== cca (Multifunctional CCA protein) in Escherichia coli ==

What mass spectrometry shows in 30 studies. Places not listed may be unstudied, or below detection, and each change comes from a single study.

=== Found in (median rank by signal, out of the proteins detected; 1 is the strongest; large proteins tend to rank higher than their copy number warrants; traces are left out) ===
- cultured cells — no. 1200 of 2200 (22 studies, middle half 1100 to 1200)
- cultured cells (Escherichia coli with Escherichia virus T7) — no. 1400 of 2700 (1 study)
- cultured cells (Escherichia coli with Escherichia phage hildybeyeler) — no. 1300 of 2400 (1 study)
- biofilm — no. 1300 of 2400 (1 study)
- biofilm (Proteus mirabilis with Escherichia coli) — no. 3700 of 5300 (1 study)

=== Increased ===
- Escherichia coli K-12 cells growing in LB | 90 min outgrowth vs stationary phase (0 min) | 3.6-fold (n=2)
- Escherichia coli K-12 DH5α cells grown in M9LB medium | early stationary phase vs exponential phase | 1.3-fold (n=3)
- OOPS interphase (protein-RNA adducts) from UV-cross-linked Escherichia coli K-12 DH5α cells grown in M9LB medium | early stationary phase vs exponential phase | 1.5-fold (n=3)
- Escherichia coli ATCC 25922 grown to early stationary phase in Mueller-Hinton broth | nitroxoline-resistant mutant M10 vs wild type | 1.8-fold (n=4)

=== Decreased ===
- Escherichia coli K-12 MG1655 cells grown in Gutnick minimal medium and nitrogen-starved for 24 h | hfq deletion vs wild type | 1.6-fold (n=3)
- engineered formatotrophic Escherichia coli K4 strains carrying the mevalonate pathway plasmid | K4M* strain vs K4e parental strain, during mevalonate production | 1.5-fold (n=4)
- engineered formatotrophic Escherichia coli K4 strains carrying the mevalonate pathway plasmid | evolved K4Me1 vs K4e parental strain, during mevalonate production | 5.6-fold (n=4)
- engineered formatotrophic Escherichia coli K4 strains carrying the mevalonate pathway plasmid | evolved K4Me2 vs K4e parental strain, during mevalonate production | quantified only in K4e parent (n=4)
- engineered formatotrophic Escherichia coli K4 strains | K4M* strain vs K4e parental strain | 3.7-fold (n=3); this study has 2 more such comparisons

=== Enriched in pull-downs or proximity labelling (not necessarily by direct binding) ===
- photoaffinity probe streptavidin pull-downs from Escherichia coli K-12 lysate | phosphohistidine analog probe pull-down vs methyl control probe pull-down | quantified only in pHis analog probe (n=3)